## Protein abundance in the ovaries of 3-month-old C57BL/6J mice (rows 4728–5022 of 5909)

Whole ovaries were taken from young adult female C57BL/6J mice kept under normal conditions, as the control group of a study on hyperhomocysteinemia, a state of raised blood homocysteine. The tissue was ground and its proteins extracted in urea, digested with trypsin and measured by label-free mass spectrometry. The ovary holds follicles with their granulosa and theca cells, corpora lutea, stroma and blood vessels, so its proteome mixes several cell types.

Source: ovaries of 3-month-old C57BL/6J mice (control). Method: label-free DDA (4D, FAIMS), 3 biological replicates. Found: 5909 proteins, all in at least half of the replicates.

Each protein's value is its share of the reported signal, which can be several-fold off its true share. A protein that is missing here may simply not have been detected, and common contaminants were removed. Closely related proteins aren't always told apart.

4728. Protein CMSS1 (Cmss1) — 5.9 ppm
4729. Girdin (Ccdc88a) — 5.9 ppm
4730. GDP-Man:Man(3)GlcNAc(2)-PP-Dol alpha-1,2-mannosyltransferase (Alg11) — 5.9 ppm
4731. A-kinase anchor protein 8-like (Akap8l) — 5.9 ppm
4732. High mobility group protein B3 (Hmgb3) — 5.9 ppm
4733. RAB11-binding protein RELCH (Relch) — 5.9 ppm
4734. Echinoderm microtubule-associated protein-like 5 (Eml5) — 5.9 ppm
4735. Phosphatidylcholine-sterol acyltransferase (Lcat) — 5.9 ppm
4736. Thiamine pyrophosphokinase 1 (Tpk1) — 5.9 ppm
4737. Lymphokine-activated killer T-cell-originated protein kinase (Pbk) — 5.8 ppm
4738. WD repeat- and FYVE domain-containing protein 4 (Wdfy4) — 5.8 ppm
4739. Erlin-1 (Erlin1) — 5.8 ppm
4740. Telomere-associated protein RIF1 (Rif1) — 5.8 ppm
4741. Synaptogyrin-1 (Syngr1) — 5.8 ppm
4742. MAU2 chromatid cohesion factor homolog (Mau2) — 5.8 ppm
4743. Charged multivesicular body protein 7 (Chmp7) — 5.8 ppm
4744. Serine/threonine-protein kinase RIO3 (Riok3) — 5.8 ppm
4745. Protein O-mannosyl-transferase TMEM260 (Tmem260) — 5.8 ppm
4746. Signal-induced proliferation-associated protein 1 (Sipa1) — 5.8 ppm
4747. Small ribosomal subunit protein bS18m (Mrps18c) — 5.8 ppm
4748. Serine/threonine-protein kinase TAO3 (Taok3) — 5.8 ppm
4749. Molybdopterin synthase sulfur carrier subunit (Mocs2) — 5.8 ppm
4750. 6-phosphofructo-2-kinase/fructose-2,6-bisphosphatase 2 (Pfkfb2) — 5.8 ppm
4751. Tuberin (Tsc2) — 5.8 ppm
4752. DNA-directed RNA polymerase III subunit RPC6 (Polr3f) — 5.8 ppm
4753. Arginase-1 (Arg1) — 5.8 ppm
4754. Cytochrome b-245 light chain (Cyba) — 5.8 ppm
4755. Uveal autoantigen with coiled-coil domains and ankyrin repeats (Uaca) — 5.8 ppm
4756. Ectonucleoside triphosphate diphosphohydrolase 5 (Entpd5) — 5.8 ppm
4757. Exocyst complex component 6B (Exoc6b) — 5.8 ppm
4758. Protein unc-119 homolog B (Unc119b) — 5.7 ppm
4759. Transcription initiation factor TFIID subunit 5 (Taf5) — 5.7 ppm
4760. Mitochondrial fission process protein 1 (Mtfp1) — 5.7 ppm
4761. Thioredoxin domain-containing protein 9 (Txndc9) — 5.7 ppm
4762. Tyrosine-protein kinase Lyn (Lyn) — 5.7 ppm
4763. Pseudouridylate synthase TRUB1 (Trub1) — 5.7 ppm
4764. Transcriptional regulator ERG (Erg) — 5.7 ppm
4765. Fucose mutarotase (Fuom) — 5.7 ppm
4766. Cytohesin-3 (Cyth3) — 5.7 ppm
4767. Tektin-4 (Tekt4) — 5.7 ppm
4768. Probable tRNA(His) guanylyltransferase (Thg1l) — 5.7 ppm
4769. Large ribosomal subunit protein mL44 (Mrpl44) — 5.7 ppm
4770. Ubiquitin-conjugating enzyme E2 variant 3 (Uevld) — 5.7 ppm
4771. Leucine-rich repeat-containing protein 57 (Lrrc57) — 5.6 ppm
4772. Activating signal cointegrator 1 (Trip4) — 5.6 ppm
4773. DNA polymerase epsilon subunit 3 (Pole3) — 5.6 ppm
4774. DENN domain-containing protein 5A (Dennd5a) — 5.6 ppm
4775. Myeloid differentiation primary response protein MyD88 (Myd88) — 5.6 ppm
4776. Arylamine N-acetyltransferase 2 (Nat2) — 5.6 ppm
4777. TGF-beta receptor type-1 (Tgfbr1) — 5.6 ppm
4778. General transcription and DNA repair factor IIH helicase/translocase subunit XPB (Ercc3) — 5.6 ppm
4779. Cytochrome P450 2F2 (Cyp2f2) — 5.6 ppm
4780. Small ribosomal subunit protein bS16m (Mrps16) — 5.6 ppm
4781. Biogenesis of lysosome-related organelles complex 1 subunit 3 (Bloc1s3) — 5.6 ppm
4782. Large ribosomal subunit protein mL46 (Mrpl46) — 5.6 ppm
4783. Thialysine N-epsilon-acetyltransferase (Sat2) — 5.6 ppm
4784. [Pyruvate dehydrogenase (acetyl-transferring)] kinase isozyme 1, mitochondrial (Pdk1) — 5.6 ppm
4785. Actin nucleation-promoting factor WASL (Wasl) — 5.6 ppm
4786. DmX-like protein 1 (Dmxl1) — 5.6 ppm
4787. Conserved oligomeric Golgi complex subunit 8 (Cog8) — 5.6 ppm
4788. Leucine-rich repeat protein SHOC-2 (Shoc2) — 5.5 ppm
4789. Coiled-coil domain-containing protein 127 (Ccdc127) — 5.5 ppm
4790. WD repeat-containing protein 7 (Wdr7) — 5.5 ppm
4791. Apolipoprotein B-100 (Apob) — 5.5 ppm
4792. Acyl-CoA-binding domain-containing protein 6 (Acbd6) — 5.5 ppm
4793. Tetratricopeptide repeat protein 21B (Ttc21b) — 5.5 ppm
4794. LIM domain-binding protein 1 (Ldb1) — 5.5 ppm
4795. Beta-1-syntrophin (Sntb1) — 5.5 ppm
4796. Inositol 1,4,5-trisphosphate-gated calcium channel ITPR2 (Itpr2) — 5.5 ppm
4797. General transcription factor IIF subunit 1 (Gtf2f1) — 5.5 ppm
4798. Mediator of RNA polymerase II transcription subunit 14 (Med14) — 5.5 ppm
4799. Receptor-type tyrosine-protein phosphatase kappa (Ptprk) — 5.5 ppm
4800. Protein THEM6 (Them6) — 5.5 ppm
4801. WD repeat-containing protein 48 (Wdr48) — 5.5 ppm
4802. tRNA endonuclease ANKZF1 (Ankzf1) — 5.5 ppm
4803. Ataxin-7-like protein 3B (Atxn7l3b) — 5.5 ppm
4804. WD repeat-containing protein 74 (Wdr74) — 5.5 ppm
4805. Transforming acidic coiled-coil-containing protein 2 (Tacc2) — 5.5 ppm
4806. Gamma-secretase subunit APH-1A (Aph1a) — 5.5 ppm
4807. E3 ubiquitin-protein ligase ARIH2 (Arih2) — 5.5 ppm
4808. Nuclear envelope pore membrane protein POM 121 (Pom121) — 5.5 ppm
4809. E3 ubiquitin-protein ligase HECTD3 (Hectd3) — 5.4 ppm
4810. F-box only protein 3 (Fbxo3) — 5.4 ppm
4811. Integrator complex subunit 12 (Ints12) — 5.4 ppm
4812. FHF complex subunit HOOK-interacting protein 1A (Fhip1a) — 5.4 ppm
4813. G patch domain-containing protein 11 (Gpatch11) — 5.4 ppm
4814. Parvalbumin alpha (Pvalb) — 5.4 ppm
4815. Ankyrin repeat domain-containing protein 46 (Ankrd46) — 5.4 ppm
4816. Polyprenal reductase (Srd5a3) — 5.4 ppm
4817. Liprin-beta-2 (Ppfibp2) — 5.4 ppm
4818. Protein LSM14 homolog B (Lsm14b) — 5.4 ppm
4819. Allograft inflammatory factor 1 (Aif1) — 5.4 ppm
4820. MHC class II regulatory factor RFX1 (Rfx1) — 5.4 ppm
4821. Mitochondrial ribonuclease P catalytic subunit (Prorp) — 5.3 ppm
4822. Mitochondrial 10-formyltetrahydrofolate dehydrogenase (Aldh1l2) — 5.3 ppm
4823. Transmembrane protein 160 (Tmem160) — 5.3 ppm
4824. Receptor-type tyrosine-protein phosphatase mu (Ptprm) — 5.3 ppm
4825. ATPase family gene 2 protein homolog A (Afg2a) — 5.3 ppm
4826. MAP7 domain-containing protein 1 (Map7d1) — 5.3 ppm
4827. Protein phosphatase Slingshot homolog 3 (Ssh3) — 5.3 ppm
4828. Histone-lysine N-methyltransferase SETD7 (Setd7) — 5.3 ppm
4829. Protein RUFY3 (Rufy3) — 5.3 ppm
4830. Calcium-transporting ATPase type 2C member 1 (Atp2c1) — 5.3 ppm
4831. Cdc42 effector protein 1 (Cdc42ep1) — 5.3 ppm
4832. Ubiquitin-conjugating enzyme E2 C (Ube2c) — 5.3 ppm
4833. Alpha-1,3-mannosyl-glycoprotein 2-beta-N-acetylglucosaminyltransferase (Mgat1) — 5.3 ppm
4834. Complement component C9 (C9) — 5.3 ppm
4835. Tectonin beta-propeller repeat-containing protein 1 (Tecpr1) — 5.3 ppm
4836. Bromodomain adjacent to zinc finger domain protein 1A (Baz1a) — 5.3 ppm
4837. GA-binding protein subunit beta-2 (Gabpb2) — 5.3 ppm
4838. Poly(ADP-ribose) glycohydrolase (Parg) — 5.3 ppm
4839. Monocyte differentiation antigen CD14 (Cd14) — 5.3 ppm
4840. TraB domain-containing protein (Trabd) — 5.3 ppm
4841. Tryptophan--tRNA ligase, mitochondrial (Wars2) — 5.2 ppm
4842. WW domain-containing adapter protein with coiled-coil (Wac) — 5.2 ppm
4843. Man(5)GlcNAc(2)-PP-dolichol translocation protein RFT1 (Rft1) — 5.2 ppm
4844. Transmembrane protein 223 (Tmem223) — 5.2 ppm
4845. Chromodomain-helicase-DNA-binding protein 1 (Chd1) — 5.2 ppm
4846. YEATS domain-containing protein 4 (Yeats4) — 5.2 ppm
4847. Dynein light chain Tctex-type 3 (Dynlt3) — 5.2 ppm
4848. Retinol dehydrogenase 10 (Rdh10) — 5.2 ppm
4849. 5'-nucleotidase domain-containing protein 3 (Nt5dc3) — 5.2 ppm
4850. Phospholipid phosphatase 1 (Plpp1) — 5.2 ppm
4851. Proteasome assembly chaperone 3 (Psmg3) — 5.2 ppm
4852. AN1-type zinc finger protein 1 (Zfand1) — 5.2 ppm
4853. BH3-interacting domain death agonist (Bid) — 5.2 ppm
4854. NAD-capped RNA hydrolase NUDT12 (Nudt12) — 5.2 ppm
4855. Magnesium transporter MRS2 homolog, mitochondrial (Mrs2) — 5.2 ppm
4856. Cell cycle checkpoint protein RAD1 (Rad1) — 5.2 ppm
4857. Deoxycytidylate deaminase (Dctd) — 5.1 ppm
4858. L-fucose kinase (Fcsk) — 5.1 ppm
4859. RNA-binding protein Musashi homolog 1 (Msi1) — 5.1 ppm
4860. 5-formyltetrahydrofolate cyclo-ligase (Mthfs) — 5.1 ppm
4861. Phosphofurin acidic cluster sorting protein 2 (Pacs2) — 5.1 ppm
4862. Mediator of RNA polymerase II transcription subunit 15 (Med15) — 5.1 ppm
4863. Elongator complex protein 4 (Elp4) — 5.1 ppm
4864. Inositol monophosphatase 2 (Impa2) — 5.1 ppm
4865. Shiftless antiviral inhibitor of ribosomal frameshifting protein homolog (Shfl) — 5.1 ppm
4866. RNA 3'-terminal phosphate cyclase-like protein (Rcl1) — 5.1 ppm
4867. Protein FAN (Nsmaf) — 5.1 ppm
4868. Integrin alpha-8 (Itga8) — 5.1 ppm
4869. Caskin-2 (Caskin2) — 5.1 ppm
4870. Anoctamin-1 (Ano1) — 5.1 ppm
4871. Low-density lipoprotein receptor-related protein 2 (Lrp2) — 5.1 ppm
4872. Probable helicase with zinc finger domain (Helz) — 5.1 ppm
4873. V-type proton ATPase subunit S1 (Atp6ap1) — 5.1 ppm
4874. Integrator complex subunit 8 (Ints8) — 5.1 ppm
4875. Cdc42 effector protein 5 (Cdc42ep5) — 5 ppm
4876. Serine/threonine-protein kinase 26 (Stk26) — 5 ppm
4877. 18S rRNA (guanine-N(7))-methyltransferase (Bud23) — 5 ppm
4878. Zinc finger matrin-type protein 2 (Zmat2) — 5 ppm
4879. PAX3- and PAX7-binding protein 1 (Paxbp1) — 5 ppm
4880. Transforming growth factor beta-2 proprotein (Tgfb2) — 5 ppm
4881. SEC14 domain and spectrin repeat-containing protein 1 (Sestd1) — 5 ppm
4882. SLIT-ROBO Rho GTPase-activating protein 2 (Srgap2) — 5 ppm
4883. Transmembrane protein 120A (Tmem120a) — 5 ppm
4884. NAD kinase (Nadk) — 5 ppm
4885. Zinc transporter ZIP10 (Slc39a10) — 5 ppm
4886. Carboxypeptidase N catalytic chain (Cpn1) — 5 ppm
4887. Mediator of RNA polymerase II transcription subunit 20 (Med20) — 5 ppm
4888. Splicing factor C9orf78 homolog (Q3TQI7) — 5 ppm
4889. Polyphosphoinositide phosphatase (Fig4) — 5 ppm
4890. Tudor domain-containing protein 3 (Tdrd3) — 5 ppm
4891. Paralemmin-3 (Palm3) — 5 ppm
4892. Abl interactor 2 (Abi2) — 5 ppm
4893. DENN domain-containing protein 2A (Dennd2a) — 4.9 ppm
4894. U3 small nucleolar ribonucleoprotein protein IMP3 (Imp3) — 4.9 ppm
4895. Trafficking protein particle complex subunit 1 (Trappc1) — 4.9 ppm
4896. Ubiquinone biosynthesis protein COQ4 homolog, mitochondrial (Coq4) — 4.9 ppm
4897. Alpha-synuclein (Snca) — 4.9 ppm
4898. tRNA (32-2'-O)-methyltransferase regulator THADA (Thada) — 4.9 ppm
4899. Glia maturation factor gamma (Gmfg) — 4.9 ppm
4900. CD59A glycoprotein (Cd59a) — 4.9 ppm
4901. Protein-L-isoaspartate O-methyltransferase domain-containing protein 1 (Pcmtd1) — 4.9 ppm
4902. Hyccin (Hycc1) — 4.9 ppm
4903. Phagosome assembly factor 1 (Phaf1) — 4.9 ppm
4904. FAST kinase domain-containing protein 2, mitochondrial (Fastkd2) — 4.9 ppm
4905. RalA-binding protein 1 (Ralbp1) — 4.9 ppm
4906. Intraflagellar transport protein 172 homolog (Ift172) — 4.9 ppm
4907. Phosphatidylinositol-3,5-bisphosphate 3-phosphatase MTMR14 (Mtmr14) — 4.9 ppm
4908. Dehydrogenase/reductase SDR family member 13 (Dhrs13) — 4.9 ppm
4909. Tyrosine--tRNA ligase, mitochondrial (Yars2) — 4.9 ppm
4910. SURP and G-patch domain-containing protein 1 (Sugp1) — 4.9 ppm
4911. Immunoglobulin J chain (Jchain) — 4.9 ppm
4912. Epidermal growth factor receptor kinase substrate 8 (Eps8) — 4.9 ppm
4913. Aldehyde dehydrogenase, cytosolic 1 (Aldh1a7) — 4.9 ppm
4914. Ubiquitin/ISG15-conjugating enzyme E2 L6 (Ube2l6) — 4.9 ppm
4915. Tripartite motif-containing protein 3 (Trim3) — 4.8 ppm
4916. Diacylglycerol O-acyltransferase 1 (Dgat1) — 4.8 ppm
4917. Charged multivesicular body protein 2b (Chmp2b) — 4.8 ppm
4918. DNA polymerase delta subunit 3 (Pold3) — 4.8 ppm
4919. PTB domain-containing engulfment adapter protein 1 (Gulp1) — 4.8 ppm
4920. G protein pathway suppressor 2 (Gps2) — 4.8 ppm
4921. Transcription initiation factor TFIID subunit 7 (Taf7) — 4.8 ppm
4922. E3 ubiquitin-protein ligase synoviolin (Syvn1) — 4.8 ppm
4923. Eukaryotic translation initiation factor 4E type 2 (Eif4e2) — 4.8 ppm
4924. F-box only protein 21 (Fbxo21) — 4.8 ppm
4925. Golgi phosphoprotein 3-like (Golph3l) — 4.8 ppm
4926. Proto-oncogene c-Rel (Rel) — 4.7 ppm
4927. Leucine-rich repeat-containing protein 1 (Lrrc1) — 4.7 ppm
4928. Histone acetyltransferase KAT8 (Kat8) — 4.7 ppm
4929. Tyrosine-protein kinase receptor UFO (Axl) — 4.7 ppm
4930. Rho GTPase-activating protein 31 (Arhgap31) — 4.7 ppm
4931. Inositol polyphosphate 5-phosphatase OCRL (Ocrl) — 4.7 ppm
4932. DnaJ homolog subfamily C member 24 (Dnajc24) — 4.7 ppm
4933. Cell adhesion molecule 4 (Cadm4) — 4.7 ppm
4934. Regulator of cell cycle RGCC (Rgcc) — 4.7 ppm
4935. Optineurin (Optn) — 4.7 ppm
4936. Ig heavy chain V region 6.96 (P18528) — 4.7 ppm
4937. Armadillo-like helical domain-containing protein 3 (Armh3) — 4.7 ppm
4938. Polyamine-modulated factor 1-binding protein 1 (Pmfbp1) — 4.7 ppm
4939. Golgi membrane protein 1 (Golm1) — 4.6 ppm
4940. Transcription factor Gibbin (Ahdc1) — 4.6 ppm
4941. WD repeat-containing protein 55 (Wdr55) — 4.6 ppm
4942. Leukocyte receptor cluster member 8 homolog (Leng8) — 4.6 ppm
4943. WD repeat-containing protein 46 (Wdr46) — 4.6 ppm
4944. Putative pre-mRNA-splicing factor ATP-dependent RNA helicase DHX32 (Dhx32) — 4.6 ppm
4945. ABI gene family member 3 (Abi3) — 4.6 ppm
4946. High affinity immunoglobulin gamma Fc receptor I (Fcgr1) — 4.6 ppm
4947. Nectin-1 (Nectin1) — 4.6 ppm
4948. Lipopolysaccharide-binding protein (Lbp) — 4.6 ppm
4949. Twisted gastrulation protein homolog 1 (Twsg1) — 4.6 ppm
4950. Disks large homolog 3 (Dlg3) — 4.6 ppm
4951. Guanylate-binding protein 5 (Gbp5) — 4.6 ppm
4952. Phosphatidylinositol-3,5-bisphosphate 3-phosphatase MTMR2 (Mtmr2) — 4.6 ppm
4953. Upstream stimulatory factor 2 (Usf2) — 4.6 ppm
4954. General transcription factor IIH subunit 2 (Gtf2h2) — 4.6 ppm
4955. Carboxypeptidase B2 (Cpb2) — 4.6 ppm
4956. Nuclear receptor subfamily 5 group A member 2 (Nr5a2) — 4.6 ppm
4957. Phospholipid scramblase 4 (Plscr4) — 4.6 ppm
4958. Rho GTPase-activating protein 28 (Arhgap28) — 4.5 ppm
4959. Atrial natriuretic peptide receptor 2 (Npr2) — 4.5 ppm
4960. Sideroflexin-2 (Sfxn2) — 4.5 ppm
4961. Large ribosomal subunit protein mL48 (Mrpl48) — 4.5 ppm
4962. Intraflagellar transport protein 25 homolog (Ift25) — 4.5 ppm
4963. Cytosolic Fe-S cluster assembly factor NUBP2 (Nubp2) — 4.5 ppm
4964. Cyclin-dependent kinase 6 (Cdk6) — 4.5 ppm
4965. H(+)/Cl(-) exchange transporter 7 (Clcn7) — 4.5 ppm
4966. Alpha-1-antitrypsin 1-5 (Serpina1e) — 4.5 ppm
4967. Aldehyde oxidase 1 (Aox1) — 4.5 ppm
4968. dCTP pyrophosphatase 1 (Dctpp1) — 4.5 ppm
4969. U6 snRNA (guanine-N(2))-methyltransferase THUMPD2 (Thumpd2) — 4.5 ppm
4970. E3 ubiquitin-protein ligase RNF14 (Rnf14) — 4.5 ppm
4971. Nucleolar complex protein 3 homolog (Noc3l) — 4.5 ppm
4972. Formin-like protein 1 (Fmnl1) — 4.5 ppm
4973. ATP-binding cassette sub-family B member 6 (Abcb6) — 4.5 ppm
4974. Bcl-2-related ovarian killer protein (Bok) — 4.5 ppm
4975. BCL2/adenovirus E1B 19 kDa protein-interacting protein 3-like (Bnip3l) — 4.5 ppm
4976. Peroxisomal bifunctional enzyme (Ehhadh) — 4.5 ppm
4977. ATPase MORC2A (Morc2a) — 4.5 ppm
4978. Formin-like protein 3 (Fmnl3) — 4.5 ppm
4979. Sideroflexin-5 (Sfxn5) — 4.5 ppm
4980. Armadillo repeat-containing X-linked protein 2 (Armcx2) — 4.5 ppm
4981. Pre-mRNA-processing factor 40 homolog B (Prpf40b) — 4.5 ppm
4982. Protein phosphatase inhibitor 2 (Ppp1r2) — 4.4 ppm
4983. E3 ubiquitin-protein ligase Itchy (Itch) — 4.4 ppm
4984. ATP-dependent RNA helicase DDX51 (Ddx51) — 4.4 ppm
4985. Titin (Ttn) — 4.4 ppm
4986. Ubiquitin carboxyl-terminal hydrolase 40 (Usp40) — 4.4 ppm
4987. Ubiquitin-like protein ISG15 (Isg15) — 4.4 ppm
4988. Bromodomain-containing protein 2 (Brd2) — 4.4 ppm
4989. Protein transport protein Sec61 subunit alpha isoform 2 (Sec61a2) — 4.4 ppm
4990. Splicing factor Cactin (Cactin) — 4.4 ppm
4991. OTU domain-containing protein 4 (Otud4) — 4.4 ppm
4992. RING1 and YY1-binding protein (Rybp) — 4.4 ppm
4993. Small integral membrane protein 12 (Smim12) — 4.4 ppm
4994. Unconventional myosin-Ig (Myo1g) — 4.4 ppm
4995. Uridine-cytidine kinase 2 (Uck2) — 4.4 ppm
4996. tRNA N(3)-cytidine methyltransferase METTL2 (Mettl2) — 4.4 ppm
4997. Probable cysteine--tRNA ligase, mitochondrial (Cars2) — 4.4 ppm
4998. COMM domain-containing protein 7 (Commd7) — 4.4 ppm
4999. Nuclear receptor coactivator 7 (Ncoa7) — 4.4 ppm
5000. Transcription factor JunD (Jund) — 4.4 ppm
5001. Vacuolar protein sorting-associated protein 8 homolog (Vps8) — 4.3 ppm
5002. Bifunctional peptidase and (3S)-lysyl hydroxylase Jmjd7 (Jmjd7) — 4.3 ppm
5003. Renin receptor (Atp6ap2) — 4.3 ppm
5004. A-kinase anchor protein 13 (Akap13) — 4.3 ppm
5005. Nitric oxide synthase-interacting protein (Nosip) — 4.3 ppm
5006. Kinase suppressor of Ras 1 (Ksr1) — 4.3 ppm
5007. Cilia- and flagella-associated protein 418 (Cfap418) — 4.3 ppm
5008. Protein strawberry notch homolog 1 (Sbno1) — 4.3 ppm
5009. Neuferricin (Cyb5d2) — 4.3 ppm
5010. SH3 and PX domain-containing protein 2B (Sh3pxd2b) — 4.3 ppm
5011. Telomerase-binding protein EST1A (Smg6) — 4.3 ppm
5012. Homeobox-containing protein 1 (Hmbox1) — 4.3 ppm
5013. Ig kappa chain V-III region PC 7043 (P01665) — 4.3 ppm
5014. Focadhesin (Focad) — 4.3 ppm
5015. Poly(rC)-binding protein 3 (Pcbp3) — 4.3 ppm
5016. BCL2/adenovirus E1B 19 kDa protein-interacting protein 2 (Bnip2) — 4.3 ppm
5017. Junction-mediating and -regulatory protein (Jmy) — 4.3 ppm
5018. Complexin-2 (Cplx2) — 4.3 ppm
5019. Vacuolar protein sorting-associated protein 37A (Vps37a) — 4.3 ppm
5020. Translation initiation factor eIF2 assembly protein (Cdc123) — 4.3 ppm
5021. Sentrin-specific protease 3 (Senp3) — 4.3 ppm
5022. Hyaluronidase-2 (Hyal2) — 4.3 ppm